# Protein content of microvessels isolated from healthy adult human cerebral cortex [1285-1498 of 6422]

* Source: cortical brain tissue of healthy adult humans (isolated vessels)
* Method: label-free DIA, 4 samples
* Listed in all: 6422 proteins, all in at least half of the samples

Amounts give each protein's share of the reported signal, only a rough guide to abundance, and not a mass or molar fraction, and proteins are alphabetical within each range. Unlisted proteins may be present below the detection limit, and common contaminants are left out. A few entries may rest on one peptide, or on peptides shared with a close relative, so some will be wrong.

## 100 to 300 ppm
* Acyl-coenzyme A thioesterase 1 (ACOT1)
* THO complex subunit 4 (ALYREF)
* Atlastin-1 (ATL1)
* V-type proton ATPase subunit H (ATP6V1H)
* A-type potassium channel modulatory protein DPP6 (DPP6)
* Endoplasmic reticulum lectin 1 (ERLEC1)
* S-formylglutathione hydrolase (ESD)
* Ganglioside-induced differentiation-associated protein 1 (GDAP1)
* LHFPL tetraspan subfamily member 6 protein (LHFPL6)
* Lamin-B1 (LMNB1)
* Protein NipSnap homolog 1 (NIPSNAP1)
* Nuclear pore complex protein Nup160 (NUP160)
* Choline-phosphate cytidylyltransferase A (PCYT1A)
* Pyruvate dehydrogenase protein X component, mitochondrial (PDHX)
* Transcriptional regulator protein Pur-beta (PURB)
* WD repeat and FYVE domain-containing protein 1 (WDFY1)

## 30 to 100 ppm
* Alanine--tRNA ligase, cytoplasmic (AARS1)
* Alpha-aminoadipic semialdehyde synthase, mitochondrial (AASS)
* ABC-type organic anion transporter ABCA8 (ABCA8)
* Phosphatidylserine lipase ABHD16A (ABHD16A)
* Short/branched chain specific acyl-CoA dehydrogenase, mitochondrial (ACADSB)
* Cytosolic acyl coenzyme A thioester hydrolase (ACOT7)
* Long-chain-fatty-acid--CoA ligase 6 (ACSL6)
* Adhesion G protein-coupled receptor L4 (ADGRL4)
* Alcohol dehydrogenase class-3 (ADH5)
* 1-acyl-sn-glycerol-3-phosphate acyltransferase gamma (AGPAT3)
* 1-acyl-sn-glycerol-3-phosphate acyltransferase delta (AGPAT4)
* A-kinase anchor protein 12 (AKAP12)
* Aldehyde dehydrogenase 1A1 (ALDH1A1)
* AMP deaminase 2 (AMPD2)
* AP-1 complex subunit beta-1 (AP1B1)
* AP-1 complex subunit gamma-1 (AP1G1)
* Beta-2-glycoprotein 1 (APOH)
* Aquaporin-1 (AQP1)
* RNA helicase aquarius (AQR)
* Brefeldin A-inhibited guanine nucleotide-exchange protein 2 (ARFGEF2)
* Rho GDP-dissociation inhibitor 2 (ARHGDIB)
* ADP-ribosylation factor-like protein 6-interacting protein 1 (ARL6IP1)
* ADP-ribosylation factor-like protein 8A (ARL8A)
* Plasma membrane calcium-transporting ATPase 3 (ATP2B3)
* V-type proton ATPase subunit d 1 (ATP6V0D1)
* V-type proton ATPase subunit E 1 (ATP6V1E1)
* Bleomycin hydrolase (BLMH)
* Calcium homeostasis modulator protein 5 (CALHM5)
* F-actin-capping protein subunit alpha-1 (CAPZA1)
* Chromobox protein homolog 1 (CBX1)
* Cell division cycle and apoptosis regulator protein 1 (CCAR1)
* PAT complex subunit CCDC47 (CCDC47)
* Hsp90 co-chaperone Cdc37 (CDC37)
* Cell division cycle 5-like protein (CDC5L)
* Cadherin-5 (CDH5)
* CDK5 regulatory subunit-associated protein 3 (CDK5RAP3)
* CUGBP Elav-like family member 2 (CELF2)
* Cold-inducible RNA-binding protein (CIRBP)
* Chloride intracellular channel protein 4 (CLIC4)
* N-acylneuraminate cytidylyltransferase (CMAS)
* Calponin-3 (CNN3)
* Coronin-2B (CORO2B)
* Copine-2 (CPNE2)
* Cleavage and polyadenylation specificity factor subunit 6 (CPSF6)
* Catenin delta-1 (CTNND1)
* Pro-cathepsin H (CTSH)
* Cytochrome b5 (CYB5A)
* Cysteine-rich and transmembrane domain-containing protein 1 (CYSTM1)
* Aspartate--tRNA ligase, mitochondrial (DARS2)
* Dynactin subunit 1 (DCTN1)
* L-xylulose reductase (DCXR)
* Probable ATP-dependent RNA helicase DDX27 (DDX27)
* ATP-dependent RNA helicase DDX3X (DDX3X)
* Probable ATP-dependent RNA helicase DDX6 (DDX6)
* Aspartyl aminopeptidase (DNPEP)
* Deoxyuridine 5'-triphosphate nucleotidohydrolase, mitochondrial (DUT)
* Cytoplasmic dynein 1 intermediate chain 1 (DYNC1I1)
* Cytoplasmic dynein 1 light intermediate chain 1 (DYNC1LI1)
* 3-beta-hydroxysteroid-Delta(8),Delta(7)-isomerase (EBP)
* EH domain-containing protein 1 (EHD1)
* Etoposide-induced protein 2.4 homolog (EI24)
* Eukaryotic translation initiation factor 3 subunit A (EIF3A)
* Eukaryotic translation initiation factor 3 subunit F (EIF3F)
* ER membrane protein complex subunit 2 (EMC2)
* Endoplasmic reticulum membrane protein complex subunit 7 (EMC7)
* Bis(5'-adenosyl)-triphosphatase ENPP4 (ENPP4)
* Endoplasmic reticulum-Golgi intermediate compartment protein 3 (ERGIC3)
* ERO1-like protein alpha (ERO1A)
* F-box only protein 2 (FBXO2)
* IgG receptor FcRn large subunit p51 (FCGRT)
* Four and a half LIM domains protein 1 (FHL1)
* GTPase IMAP family member 4 (GIMAP4)
* GMP reductase 2 (GMPR2)
* Glyoxylate reductase/hydroxypyruvate reductase (GRHPR)
* Metabotropic glutamate receptor 3 (GRM3)
* Very-long-chain (3R)-3-hydroxyacyl-CoA dehydratase 2 (HACD2)
* Histone deacetylase 2 (HDAC2)
* Hexokinase HKDC1 (HKDC1)
* Heterogeneous nuclear ribonucleoprotein U-like protein 1 (HNRNPUL1)
* Inactive hydroxysteroid dehydrogenase-like protein 1 (HSDL1)
* Serine protease HTRA2, mitochondrial (HTRA2)
* E3 ubiquitin-protein ligase HUWE1 (HUWE1)
* Insulin-like growth factor-binding protein 7 (IGFBP7)
* Inverted formin-2 (INF2)
* T-cell immunomodulatory protein (ITFG1)
* Lysine--tRNA ligase (KARS1)
* Voltage-gated potassium channel subunit beta-2 (KCNAB2)
* Kinesin-1 heavy chain (KIF5B)
* Kinesin light chain 1 (KLC1)
* Laminin subunit alpha-5 (LAMA5)
* Laminin subunit gamma-3 (LAMC3)
* Lysocardiolipin acyltransferase 1 (LCLAT1)
* Lipase maturation factor 1 (LMF1)
* Acyl-CoA:lysophosphatidylglycerol acyltransferase 1 (LPGAT1)
* Volume-regulated anion channel subunit LRRC8C (LRRC8C)
* Lanosterol synthase (LSS)
* Dual specificity mitogen-activated protein kinase kinase 1 (MAP2K1)
* Mitogen-activated protein kinase 3 (MAPK3)
* Microtubule-associated protein RP/EB family member 3 (MAPRE3)
* Methionine--tRNA ligase, cytoplasmic (MARS1)
* Calcium uniporter protein, mitochondrial (MCU)
* NAD-dependent malic enzyme, mitochondrial (ME2)
* Major facilitator superfamily domain-containing protein 10 (MFSD10)
* Multimerin-2 (MMRN2)
* Myeloperoxidase (MPO)
* 3-mercaptopyruvate sulfurtransferase (MPST)
* Cytochrome c oxidase subunit 3 (MT-CO3)
* NADH-ubiquinone oxidoreductase chain 4 (MT-ND4)
* NADH-ubiquinone oxidoreductase chain 5 (MT-ND5)
* Nicotinamide phosphoribosyltransferase (NAMPT)
* Neurocalcin-delta (NCALD)
* NADH dehydrogenase [ubiquinone] 1 alpha subcomplex subunit 7 (NDUFA7)
* NADH dehydrogenase [ubiquinone] iron-sulfur protein 6, mitochondrial (NDUFS6)
* RNA-binding protein Nova-1 (NOVA1)
* NPC intracellular cholesterol transporter 1 (NPC1)
* Nuclear ubiquitous casein and cyclin-dependent kinase substrate 1 (NUCKS1)
* Nuclear mitotic apparatus protein 1 (NUMA1)
* Nucleoporin Nup43 (NUP43)
* Nucleoporin p54 (NUP54)
* Optic atrophy 3 protein (OPA3)
* Alpha-1-acid glycoprotein 1 (ORM1)
* P2Y purinoceptor 14 (P2RY14)
* Protein kinase C and casein kinase substrate in neurons protein 2 (PACSIN2)
* Protocadherin-1 (PCDH1)
* Programmed cell death protein 6 (PDCD6)
* PDZ and LIM domain protein 1 (PDLIM1)
* [Pyruvate dehydrogenase [acetyl-transferring]]-phosphatase 1, mitochondrial (PDP1)
* Pyridoxal kinase (PDXK)
* Proline-, glutamic acid- and leucine-rich protein 1 (PELP1)
* Phosphatidylinositol 4-kinase alpha (PI4KA)
* GPI-anchor transamidase component PIGS (PIGS)
* Presequence protease, mitochondrial (PITRM1)
* Phospholipid scramblase 4 (PLSCR4)
* Myelin P2 protein (PMP2)
* Guanine nucleotide-exchange factor SEC12 (PREB)
* U4/U6 small nuclear ribonucleoprotein Prp31 (PRPF31)
* U4/U6 small nuclear ribonucleoprotein Prp4 (PRPF4)
* Peripherin (PRPH)
* PH and SEC7 domain-containing protein 3 (PSD3)
* Proteasome subunit alpha type-3 (PSMA3)
* Proteasome subunit alpha type-4 (PSMA4)
* Proteasome subunit alpha type-6 (PSMA6)
* Proteasome subunit alpha type-7 (PSMA7)
* 26S proteasome regulatory subunit 10B (PSMC6)
* 26S proteasome non-ATPase regulatory subunit 4 (PSMD4)
* 26S proteasome non-ATPase regulatory subunit 7 (PSMD7)
* Paraspeckle component 1 (PSPC1)
* Polypyrimidine tract-binding protein 1 (PTBP1)
* Prostaglandin E synthase (PTGES)
* Prostacyclin synthase (PTGIS)
* Serine/threonine-protein phosphatase 2A activator (PTPA)
* KH domain-containing RNA-binding protein QKI (QKI)
* Ras-related protein Rab-1B (RAB1B)
* Ras-related protein Rab-6B (RAB6B)
* RNA binding motif protein, X-linked-like-1 (RBMXL1)
* Reticulocalbin-1 (RCN1)
* RIMS-binding protein 2 (RIMBP2)
* Ribonuclease inhibitor (RNH1)
* Sphingosine 1-phosphate receptor 1 (S1PR1)
* Small COPII coat GTPase SAR1A (SAR1A)
* Secretory carrier-associated membrane protein 2 (SCAMP2)
* Sterol carrier protein 2 (SCP2)
* Signal peptidase complex catalytic subunit SEC11C (SEC11C)
* Nucleoporin SEH1 (SEH1L)
* Alpha-1-antichymotrypsin (SERPINA3)
* Delta-sarcoglycan (SGCD)
* Monocarboxylate transporter 8 (SLC16A2)
* Reduced folate transporter (SLC19A1)
* Neutral amino acid transporter A (SLC1A4)
* Long-chain fatty acid transport protein 1 (SLC27A1)
* Sodium-dependent multivitamin transporter (SLC5A6)
* Sorting nexin-3 (SNX3)
* Sortilin (SORT1)
* SPARC (SPARC)
* Spectrin beta chain, erythrocytic (SPTB)
* Serrate RNA effector molecule homolog (SRRT)
* FACT complex subunit SSRP1 (SSRP1)
* StAR-related lipid transfer protein 3 (STARD3)
* Steryl-sulfatase (STS)
* Activated RNA polymerase II transcriptional coactivator p15 (SUB1)
* FACT complex subunit SPT16 (SUPT16H)
* Synaptojanin-2-binding protein (SYNJ2BP)
* Synaptopodin-2 (SYNPO2)
* E3 ubiquitin-protein ligase synoviolin (SYVN1)
* Transaldolase (TALDO1)
* Tubulin-folding cofactor B (TBCB)
* THO complex subunit 3 (THOC3)
* Thrombospondin type-1 domain-containing protein 7A (THSD7A)
* Mitochondrial import inner membrane translocase subunit TIM50 (TIMM50)
* Transmembrane 9 superfamily member 4 (TM9SF4)
* Transmembrane emp24 domain-containing protein 2 (TMED2)
* Tripartite motif-containing protein 2 (TRIM2)
* Translocator protein (TSPO)
* Tubulin gamma-1 chain (TUBG1)
* Actin-binding protein WASF2 (WASF2)
* ATP-dependent zinc metalloprotease YME1L1 (YME1L1)
* 14-3-3 protein theta (YWHAQ)
* Zyxin (ZYX)